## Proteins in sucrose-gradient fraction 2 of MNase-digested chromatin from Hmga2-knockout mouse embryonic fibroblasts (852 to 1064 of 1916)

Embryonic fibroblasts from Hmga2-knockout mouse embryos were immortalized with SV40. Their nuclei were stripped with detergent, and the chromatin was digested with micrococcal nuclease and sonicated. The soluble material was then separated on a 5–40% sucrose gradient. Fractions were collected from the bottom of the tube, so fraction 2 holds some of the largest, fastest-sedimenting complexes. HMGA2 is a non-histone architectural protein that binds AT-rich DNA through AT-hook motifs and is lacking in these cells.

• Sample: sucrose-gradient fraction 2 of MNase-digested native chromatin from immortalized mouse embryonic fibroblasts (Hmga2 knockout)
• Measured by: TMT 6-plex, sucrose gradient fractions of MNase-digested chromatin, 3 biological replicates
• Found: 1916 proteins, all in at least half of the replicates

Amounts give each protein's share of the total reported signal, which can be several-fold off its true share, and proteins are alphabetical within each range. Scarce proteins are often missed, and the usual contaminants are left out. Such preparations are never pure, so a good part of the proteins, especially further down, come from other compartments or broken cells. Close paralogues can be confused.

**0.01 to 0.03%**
• Abcf1 – ATP-binding cassette sub-family F member 1: usual location: cytoplasm and nucleus
• Abi1 – Abl interactor 1: usual location: cytoplasm and nucleus
• Acly – ATP-citrate synthase: usual location: cytoplasm and cytosol
• Agps – Alkyldihydroxyacetonephosphate synthase, peroxisomal: usual location: peroxisome
• Akap8 – A-kinase anchor protein 8: usual location: nucleus and nucleolus
• Arhgef2 – Rho guanine nucleotide exchange factor 2: usual location: cytoplasm and cytoskeleton
• Asph – Aspartyl/asparaginyl beta-hydroxylase: usual location: endoplasmic reticulum and sarcoplasmic reticulum membrane
• Atp5me – ATP synthase F(0) complex subunit e, mitochondrial: usual location: mitochondrion
• Atp5mf – ATP synthase F(0) complex subunit f, mitochondrial: usual location: mitochondrion
• Atp5mk – ATP synthase F(0) complex subunit k, mitochondrial: usual location: mitochondrion
• Atp6v1a – V-type proton ATPase catalytic subunit A: usual location: cytoplasm and cytosol
• Atxn2l – Ataxin-2-like protein: usual location: membrane and cytoplasm
• Basp1 – Brain acid soluble protein 1: usual location: cell membrane and cell projection
• Baz1a – Bromodomain adjacent to zinc finger domain protein 1A: usual location: nucleus
• Bbx – HMG box transcription factor BBX: usual location: nucleus
• Bcl7a – B-cell CLL/lymphoma 7 protein family member A
• Bicra – BRD4-interacting chromatin-remodeling complex-associated protein: usual location: nucleus
• Brd7 – Bromodomain-containing protein 7: usual location: nucleus and chromosome
• Btf3 – Transcription factor BTF3: usual location: cytoplasm and nucleus
• Bzw1 – eIF5-mimic protein 2
• C1d – Nuclear nucleic acid-binding protein C1D: usual location: nucleus and cytoplasm
• Calm3/Calm2/Calm1/… – Calmodulin-3: usual location: cytoplasm and cytoskeleton
• Calu – Calumenin: usual location: endoplasmic reticulum and Golgi
• Camk2g – Calcium/calmodulin-dependent protein kinase type II subunit gamma: usual location: sarcoplasmic reticulum membrane
• Capza2 – F-actin-capping protein subunit alpha-2
• Cd151 – Tetraspanin
• Cdk2 – Cyclin-dependent kinase 2: usual location: cytoplasm and cytoskeleton
• Cdkn2aip – CDKN2A-interacting protein: usual location: nucleus and nucleoplasm
• Celf1 – CUGBP Elav-like family member 1: usual location: nucleus and cytoplasm
• Chaf1a – Chromatin assembly factor 1 subunit A: usual location: nucleus
• Chaf1b – Chromatin assembly factor 1 subunit B: usual location: nucleus and cytoplasm
• Chmp4b – Charged multivesicular body protein 4b: usual location: cytoplasm and cytosol
• Chtop – Chromatin target of PRMT1 protein: usual location: nucleus and nucleolus
• COX2 – Cytochrome c oxidase subunit 2
• Cox5a – Cytochrome c oxidase subunit 5A, mitochondrial: usual location: mitochondrion
• Cox6b1 – Cytochrome c oxidase subunit 6B1: usual location: mitochondrion
• Cpsf7 – Cleavage and polyadenylation specificity factor subunit 7: usual location: nucleus and cytoplasm
• Csnk1a1 – Casein kinase I isoform alpha: usual location: cytoplasm and cytoskeleton
• Csnk1d – Casein kinase I isoform delta: usual location: cytoplasm and nucleus
• Csnk2a1 – Casein kinase II subunit alpha: usual location: nucleus
• Ctnnd1 – Catenin delta-1: usual location: cell junction and adherens junction
• Dctn3 – Dynactin subunit 3: usual location: cytoplasm and cytoskeleton
• Dlat – Dihydrolipoyllysine-residue acetyltransferase component of pyruvate dehydrogenase complex, mitochondrial: usual location: mitochondrion
• Dnah11 – Dynein axonemal heavy chain 11
• Dynll2 – Dynein light chain 2, cytoplasmic: usual location: cytoplasm and cytoskeleton
• Edc4 – Enhancer of mRNA-decapping protein 4: usual location: cytoplasm and p-body
• Edf1 – Endothelial differentiation-related factor 1: usual location: cytoplasm and nucleus
• Ehd1 – EH domain-containing protein 1: usual location: recycling endosome membrane and early endosome membrane
• Eif1/Eif1b – Eukaryotic translation initiation factor 1: usual location: cytoplasm
• Eif3b – Eukaryotic translation initiation factor 3 subunit B: usual location: cytoplasm and stress granule
• Eif3d – Eukaryotic translation initiation factor 3 subunit D: usual location: cytoplasm
• Eif4h – Eukaryotic translation initiation factor 4H: usual location: cytoplasm and perinuclear region
• Eif5 – Eukaryotic translation initiation factor 5: usual location: cytoplasm
• Epb41l2 – Band 4.1-like protein 2: usual location: cytoplasm and cytoskeleton
• Epha2 – Ephrin type-A receptor 2: usual location: cell membrane and cell projection
• Erlin2 – Erlin-2: usual location: endoplasmic reticulum
• Esyt2 – Extended synaptotagmin-2: usual location: cell membrane and endoplasmic reticulum
• Etfb – Electron transfer flavoprotein subunit beta: usual location: mitochondrion
• Exosc1 – Exosome complex component CSL4: usual location: nucleus and nucleolus
• Ezr – Ezrin: usual location: apical cell membrane and cell projection
• Faf2 – FAS-associated factor 2: usual location: cytoplasm and lipid droplet
• Farp1 – FERM, ARHGEF and pleckstrin domain-containing protein 1: usual location: cell membrane and synapse
• Fbxo28 – F-box only protein 28: usual location: chromosome and centromere
• Fkbp2 – Peptidyl-prolyl cis-trans isomerase FKBP2: usual location: endoplasmic reticulum
• Fkbp3 – Peptidyl-prolyl cis-trans isomerase FKBP3: usual location: nucleus
• Fxr1 – RNA-binding protein FXR1: usual location: cytoplasm and cytoplasmic ribonucleoprotein granule
• Git2 – ARF GTPase-activating protein GIT2
• Gja1 – Gap junction alpha-1 protein: usual location: cell membrane and cell junction
• Glyr1 – Cytokine-like nuclear factor N-PAC: usual location: nucleus and chromosome
• Gnas – Guanine nucleotide-binding protein G(s) subunit alpha isoforms short: usual location: cell membrane
• Gnb1 – Guanine nucleotide-binding protein G(I)/G(S)/G(T) subunit beta-1
• Gng5 – Guanine nucleotide-binding protein G(I)/G(S)/G(O) subunit gamma-5: usual location: cell membrane
• Got2 – Aspartate aminotransferase, mitochondrial: usual location: mitochondrion and cell membrane
• Gpd2 – Glycerol-3-phosphate dehydrogenase, mitochondrial: usual location: mitochondrion
• Grwd1 – Glutamate-rich WD repeat-containing protein 1: usual location: nucleus and nucleolus
• Gtpbp4 – GTP-binding protein 4: usual location: nucleus and nucleolus
• H1-2 – Histone H1.2: usual location: nucleus and chromosome
• H2ax – Histone H2AX: usual location: nucleus and chromosome
• Hmgb3 – High mobility group protein B3: usual location: nucleus and chromosome
• Hmgxb4 – High mobility group protein 2-like 1
• Hnrnph2 – Heterogeneous nuclear ribonucleoprotein H2: usual location: nucleus and nucleoplasm
• Hp1bp3 – Heterochromatin protein 1-binding protein 3: usual location: nucleus and chromosome
• Hsd17b10 – 3-hydroxyacyl-CoA dehydrogenase type-2: usual location: mitochondrion
• Hsp90aa1 – Heat shock protein HSP 90-alpha: usual location: nucleus and cytoplasm
• Hsp90b1 – Endoplasmin: usual location: endoplasmic reticulum and sarcoplasmic reticulum lumen
• Idh2 – Isocitrate dehydrogenase [NADP], mitochondrial: usual location: mitochondrion
• Idh3g – Isocitrate dehydrogenase [NAD] subunit gamma 1, mitochondrial: usual location: mitochondrion
• Ifi211/Ifi205a – Interferon-activable protein 211: usual location: nucleus
• Ifitm3 – Interferon-induced transmembrane protein 3: usual location: cell membrane and late endosome membrane
• Igf2bp3 – Insulin-like growth factor 2 mRNA-binding protein 3: usual location: nucleus and cytoplasm
• IntS13 – Integrator complex subunit 13: usual location: nucleus and cytoplasm
• Ints14 – Integrator complex subunit 14: usual location: nucleus
• Ints5 – Integrator complex subunit 5: usual location: nucleus and cytoplasm
• Ints6 – Integrator complex subunit 6: usual location: nucleus and chromosome
• Ints8 – Integrator complex subunit 8: usual location: nucleus and chromosome
• Ints9 – Integrator complex subunit 9: usual location: nucleus and cytoplasm
• Isy1 – Pre-mRNA-splicing factor ISY1 homolog: usual location: nucleus
• Iws1 – Protein IWS1 homolog: usual location: nucleus
• Kank2 – KN motif and ankyrin repeat domain-containing protein 2: usual location: cytoplasm and mitochondrion
• Kpna3 – Importin subunit alpha-4: usual location: cytoplasm and nucleus
• Ktn1 – Kinectin
• Lamb1 – Laminin subunit beta-1: usual location: secreted and extracellular space
• Lamp2 – Lysosome-associated membrane glycoprotein 2: usual location: lysosome and endosome membrane
• Larp7 – La-related protein 7: usual location: nucleus and nucleoplasm
• Lrch2 – Leucine-rich repeat and calponin homology domain-containing protein 2
• Lsm2 – U6 snRNA-associated Sm-like protein LSm2: usual location: nucleus
• Ly75 – Lymphocyte antigen 75: usual location: membrane
• M6pr – Cation-dependent mannose-6-phosphate receptor: usual location: lysosome
• Maoa – Amine oxidase [flavin-containing] A: usual location: mitochondrion
• Mcm6 – DNA replication licensing factor MCM6: usual location: nucleus and chromosome
• Med14 – Mediator of RNA polymerase II transcription subunit 14: usual location: nucleus
• Med16 – Mediator of RNA polymerase II transcription subunit 16: usual location: nucleus
• Med17 – Mediator of RNA polymerase II transcription subunit 17: usual location: nucleus
• Med4 – Mediator of RNA polymerase II transcription subunit 4: usual location: nucleus
• Med8 – Mediator of RNA polymerase II transcription subunit 8: usual location: nucleus
• Metap2 – Methionine aminopeptidase 2: usual location: cytoplasm
• Mideas – Mitotic deacetylase associated SANT domain protein
• Morf4l1 – Mortality factor 4-like protein 1: usual location: nucleus
• Mrc2 – C-type mannose receptor 2: usual location: membrane
• Mrto4 – mRNA turnover protein 4 homolog: usual location: nucleus and nucleolus
• Msh2 – DNA mismatch repair protein Msh2: usual location: nucleus and chromosome
• Mtdh – Protein LYRIC: usual location: endoplasmic reticulum and nucleus
• Mthfd2 – Bifunctional methylenetetrahydrofolate dehydrogenase/cyclohydrolase, mitochondrial: usual location: mitochondrion
• Naa15 – N-alpha-acetyltransferase 15, NatA auxiliary subunit: usual location: cytoplasm and nucleus
• Naa25 – N-alpha-acetyltransferase 25, NatB auxiliary subunit: usual location: cytoplasm
• Nab2 – NGFI-A-binding protein 2: usual location: nucleus
• Nacc1 – Nucleus accumbens-associated protein 1: usual location: nucleus and cytoplasm
• Napa – Alpha-soluble NSF attachment protein: usual location: cell membrane
• Nbn – Nibrin: usual location: nucleus and chromosome
• Ncaph2 – Condensin-2 complex subunit H2: usual location: nucleus
• Ncbp2 – Nuclear cap-binding protein subunit 2: usual location: nucleus and cytoplasm
• Nf1 – Neurofibromin: usual location: nucleus and nucleolus
• Nfix – Nuclear factor 1 X-type: usual location: nucleus
• Ngdn – Neuroguidin: usual location: nucleus and nucleolus
• Nhp2 – H/ACA ribonucleoprotein complex subunit 2: usual location: nucleus and nucleolus
• Nifk – MKI67 FHA domain-interacting nucleolar phosphoprotein: usual location: nucleus and nucleolus
• Nsmce1 – Non-structural maintenance of chromosomes element 1 homolog: usual location: nucleus and chromosome
• Ogt – UDP-N-acetylglucosamine--peptide N-acetylglucosaminyltransferase 110 kDa subunit: usual location: cytoplasm and nucleus
• Pabpc4 – Polyadenylate-binding protein
• Pcna – Proliferating cell nuclear antigen: usual location: nucleus
• Pgam5 – Serine/threonine-protein phosphatase PGAM5, mitochondrial: usual location: mitochondrion
• Pgrmc1 – Membrane-associated progesterone receptor component 1: usual location: microsome membrane and endoplasmic reticulum
• Phf3 – PHD finger protein 3
• Phf6 – PHD finger protein 6: usual location: nucleus and nucleolus
• Pin4 – Peptidyl-prolyl cis-trans isomerase NIMA-interacting 4: usual location: nucleus and nucleolus
• Polr1d – DNA-directed RNA polymerases I and III subunit RPAC2: usual location: nucleus and nucleolus
• Polr2d – DNA-directed RNA polymerase II subunit RPB4: usual location: nucleus
• Polr2l – DNA-directed RNA polymerases I, II, and III subunit RPABC5: usual location: nucleus and nucleolus
• Polr3a – DNA-directed RNA polymerase
• Polr3c – DNA-directed RNA polymerase III subunit RPC3: usual location: nucleus
• Pphln1 – Periphilin-1: usual location: nucleus and cytoplasm
• Ppp1r10 – Serine/threonine-protein phosphatase 1 regulatory subunit 10: usual location: nucleus and chromosome
• Prpf4 – U4/U6 small nuclear ribonucleoprotein Prp4: usual location: nucleus
• Psmd7 – 26S proteasome non-ATPase regulatory subunit 7
• Pum2 – Pumilio homolog 2: usual location: cytoplasm and cytoplasmic granule
• Pum3 – Pumilio homolog 3: usual location: nucleus and nucleolus
• Rab10 – Ras-related protein Rab-10: usual location: cytoplasmic vesicle membrane and Golgi
• Rangap1 – Ran GTPase-activating protein 1: usual location: cytoplasm and nucleus
• Rap1b – Ras-related protein Rap-1b: usual location: cell membrane and cytoplasm
• Rbbp6 – E3 ubiquitin-protein ligase RBBP6: usual location: nucleus and nucleolus
• Rbm15 – RNA-binding protein 15: usual location: nucleus and nucleoplasm
• Rbm3 – RNA-binding protein 3: usual location: nucleus and cytoplasm
• Rhoa – Transforming protein RhoA: usual location: cell membrane and cytoplasm
• Rpl37 – Large ribosomal subunit protein eL37: usual location: cytoplasm
• Rplp1 – Large ribosomal subunit protein P1
• Rplp2 – Large ribosomal subunit protein P2
• Rpp38 – Ribonuclease P protein subunit p38: usual location: nucleus and nucleolus
• Rprd1b – Regulation of nuclear pre-mRNA domain-containing protein 1B: usual location: nucleus
• Rps21 – Small ribosomal subunit protein eS21: usual location: cytoplasm and cytosol
• Rras2 – Ras-related protein R-Ras2: usual location: cell membrane and Golgi
• Rrp12 – RRP12-like protein: usual location: nucleus and nucleolus
• Sart1 – U4/U6.U5 tri-snRNP-associated protein 1: usual location: nucleus
• Sdhb – Succinate dehydrogenase [ubiquinone] iron-sulfur subunit, mitochondrial: usual location: mitochondrion
• Sec61b – Protein transport protein Sec61 subunit beta: usual location: endoplasmic reticulum
• Sec62 – Translocation protein SEC62: usual location: endoplasmic reticulum
• Set – Protein SET: usual location: cytoplasm and cytosol
• Sfswap – Splicing factor, suppressor of white-apricot homolog: usual location: nucleus
• Sin3b – Paired amphipathic helix protein Sin3b: usual location: nucleus
• Skic8 – Superkiller complex protein 8: usual location: nucleus and cytoplasm
• Slc7a5 – Large neutral amino acids transporter small subunit 1: usual location: apical cell membrane and cell membrane
• Snrpe – Small nuclear ribonucleoprotein E: usual location: cytoplasm and cytosol
• Srek1 – Splicing regulatory glutamine/lysine-rich protein 1: usual location: nucleus
• Srfbp1 – Serum response factor-binding protein 1: usual location: cytoplasm and perinuclear region
• Srpk1 – SRSF protein kinase 1: usual location: cytoplasm and nucleus
• Srpra – Signal recognition particle receptor subunit alpha: usual location: endoplasmic reticulum
• Srsf2 – Serine/arginine-rich splicing factor 2: usual location: nucleus and nucleoplasm
• Ssr1 – Translocon-associated protein subunit alpha: usual location: endoplasmic reticulum
• Stx12 – Syntaxin-12: usual location: endosome membrane and Golgi
• Surf4 – Surfeit locus protein 4: usual location: endoplasmic reticulum and Golgi
• Surf6 – Surfeit locus protein 6: usual location: nucleus and nucleoplasm
• Taf10 – Transcription initiation factor TFIID subunit 10: usual location: nucleus
• Taf12 – Transcription initiation factor TFIID subunit 12: usual location: nucleus
• Taf5 – Transcription initiation factor TFIID subunit 5: usual location: nucleus
• Taf7 – Transcription initiation factor TFIID subunit 7: usual location: nucleus
• Tecr – Very-long-chain enoyl-CoA reductase: usual location: endoplasmic reticulum
• Timm13 – Mitochondrial import inner membrane translocase subunit Tim13: usual location: mitochondrion
• Tm9sf4 – Transmembrane 9 superfamily member 4: usual location: membrane and Golgi
• Trim24 – Transcription intermediary factor 1-alpha: usual location: nucleus and cytoplasm
• Trip12 – E3 ubiquitin-protein ligase TRIP12: usual location: nucleus and nucleoplasm
• Ubap2l – Ubiquitin-associated protein 2-like: usual location: nucleus and chromosome
• Ubr2 – E3 ubiquitin-protein ligase UBR2: usual location: nucleus and chromosome
• Ubxn4 – UBX domain-containing protein 4: usual location: endoplasmic reticulum and nucleus
• Upf1 – Regulator of nonsense transcripts 1: usual location: cytoplasm and p-body
• Uqcrb – Cytochrome b-c1 complex subunit 7: usual location: mitochondrion
• Uqcrc2 – Cytochrome b-c1 complex subunit 2, mitochondrial: usual location: mitochondrion
• Usp39 – Ubiquitin carboxyl-terminal hydrolase 39: usual location: nucleus
• Wdr82 – WD repeat-containing protein 82: usual location: nucleus and chromosome
• Ywhae – 14-3-3 protein epsilon: usual location: nucleus and cytoplasm
• Zc3h15 – Zinc finger CCCH domain-containing protein 15: usual location: cytoplasm and nucleus
• Zfc3h1 – Zinc finger, C3H1-type containing

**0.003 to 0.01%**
• Dido1 – Death-inducer obliterator 1: usual location: cytoplasm and nucleus
• Hmox2 – Heme oxygenase 2: usual location: microsome membrane and endoplasmic reticulum
• Nsdhl – Sterol-4-alpha-carboxylate 3-dehydrogenase, decarboxylating: usual location: endoplasmic reticulum and lipid droplet